Mus musculus Cep192 – Centrosomal protein 192 [E9Q4Y4]

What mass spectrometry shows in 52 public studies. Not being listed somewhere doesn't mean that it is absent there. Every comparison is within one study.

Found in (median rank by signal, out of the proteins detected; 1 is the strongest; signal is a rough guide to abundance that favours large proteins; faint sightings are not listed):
- ML-1 cells; rank 2100 of 7000 (1 study)
- Th17 cells; rank 2100 of 6000 (1 study)
- lymph node T cells; rank 2300 of 7000 (1 study)
- induced regulatory T cells; rank 1700 of 3800 (1 study)
- naive CD8+ T cells; rank 2400 of 4700 (2 studies, 1600 to 3100)
- activated B cells; rank 3100 of 7800 (2 studies, 2100 to 4000)
- B cells; rank 3000 of 6800 (2 studies, 1900 to 4100)
- embryonic stem cells; rank 3100 of 7000 (4 studies, 2400 to 4400)
- spleen B cells; rank 3100 of 5900 (2 studies, 2800 to 3500)
- Th2 cells; rank 3500 of 7200 (2 studies, 3200 to 3800)
- T cells; rank 3300 of 6100 (1 study)
- Ba/F3 cells; rank 3200 of 5700 (1 study)
- CD4+ T cells; rank 3600 of 7100 (5 studies, 2600 to 5200)
- blood progenitor cells; rank 4000 of 8300 (1 study)
- cytotoxic T cells; rank 3600 of 6600 (1 study)
- bone marrow monocytes; rank 2900 of 4200 (1 study)
- pluripotent stem cells; rank 3800 of 7000 (1 study)
- testis; rank 4400 of 9600 (2 studies, 2900 to 5900)
- AML cells; rank 3400 of 5600 (1 study)
- embryonic fibroblasts; rank 3800 of 6500 (3 studies, 1400 to 4900)
- mast cells; rank 3900 of 6600 (1 study)
- mini-oocytes; rank 3800 of 6000 (1 study)
- CD8+ T cells; rank 4200 of 7100 (5 studies, 2500 to 4800)
- gastruloids; rank 3800 of 5500 (1 study)
- embryo; rank 4000 of 5700 (1 study)
- head; rank 4000 of 5800 (1 study)
- anterior presomitic mesoderm; rank 4800 of 7500 (1 study)
- somites; rank 4800 of 7500 (1 study)
- posterior presomitic mesoderm; rank 5000 of 7400 (1 study)
- glomeruli; rank 5800 of 9700 (1 study)
- hepatoma cells; rank 5600 of 8600 (1 study)
- thymus; rank 5600 of 8000 (1 study)
- IMG microglial cells; rank 5700 of 8100 (1 study)

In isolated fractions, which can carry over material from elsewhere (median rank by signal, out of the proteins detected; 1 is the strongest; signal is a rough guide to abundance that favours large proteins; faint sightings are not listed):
- pluripotent stem cells, chromatin; rank 1200 of 5600 (1 study)

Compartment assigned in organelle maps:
- mitochondrion; cortical neurons, primary neurons

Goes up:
- mouse embryonic stem cells (E14TG2a) differentiated towards epiblast-like cells | 6 h of epiblast-like cell induction vs untreated | 1.6× (n=4)

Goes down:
- B cells purified from lymph nodes of adult C57BL/6 mice | anti-CD40 (40 h) vs naive | 1.5× (n=3)
- B cells purified from lymph nodes of adult C57BL/6 mice | anti-IgM (40 h) vs naive | 1.6× (n=3)
- B cells purified from lymph nodes of adult C57BL/6 mice | anti-IgM + anti-CD40 (40 h) vs naive | 1.6× (n=3)
- primary CD4+ T cells from mice transduced with an empty vector | CD3/CD28 activation for 24 h vs non-stimulated, empty vector | 1.5× (n=4)
- primary CD4+ T cells from mice transduced with an empty vector | CD3/CD28 activation for 48 h vs non-stimulated, empty vector | 1.5× (n=4)
- mouse kidney medullary (KM) cells | ethanol vs untreated, in Bbs4 knockout cells | quantified only in Bbs4 KO untreated (n=3)

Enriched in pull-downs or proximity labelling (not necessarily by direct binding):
- anti-FLAG pull-downs from Eif4a2-knockout mouse embryonic stem cells | FLAG-Eif4a2 PTC pull-down vs empty FLAG vector | quantified only in Eif4a2 PTC (n=3)
- streptavidin pull-downs of biotinylated proteins from mouse im-PSC-C2 pancreatic fibroblasts | BirA*-GIT1 proximity labelling vs BirA* alone | quantified only in GIT1 bait (n=3)
- streptavidin pull-downs of biotinylated proteins from mouse im-PSC-C2 pancreatic fibroblasts | BirA*-TRIP6 proximity labelling vs BirA* alone | quantified only in TRIP6 bait (n=3)
- streptavidin pull-downs from prostate of mice | Avi-PLEKHS1 pull-down vs untagged control pull-down, Pten wild type | 2.2× (n=2)

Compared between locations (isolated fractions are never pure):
- FACS-sorted cells from mouse embryonic stem cell-derived gastruloids | BFP-positive vs reporter-negative cells | quantified only in BFP-positive (n=3)

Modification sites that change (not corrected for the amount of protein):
- S141 phosphorylation (E9Q4Y4): Erk1-knockout, Erk2-null mouse embryonic stem cells expressing analogue-sensitive Erk2 Q103A and inducible cRAF-ErT2 | 4OHT induction of cRAF-ErT2 (2 h) vs non-induced, both with DMSO | 1.9× higher (n=3)
- S141 phosphorylation (E9Q4Y4): Erk1-knockout, Erk2-null mouse embryonic stem cells expressing analogue-sensitive Erk2 Q103A and inducible cRAF-ErT2 | 1-NM-PP1 vs DMSO pretreatment, both with 4OHT induction | 1.7× lower (n=3)
- S76 phosphorylation (E9Q4Y4): mouse embryonic stem cells grown in SILAC medium | etoposide (0.5 µM, 4 h) vs untreated | 1.8× lower (n=2)
- S807 phosphorylation (E9Q4Y4): mouse embryonic stem cells grown in SILAC medium | etoposide (0.5 µM, 4 h) vs untreated | 1.6× lower (n=2)
- T367 phosphorylation (E9Q4Y4): mouse Ba/F3 pro-B cells expressing JAK2 | EPO vs untreated, wild-type JAK2 | quantified only in WT untreated (n=4)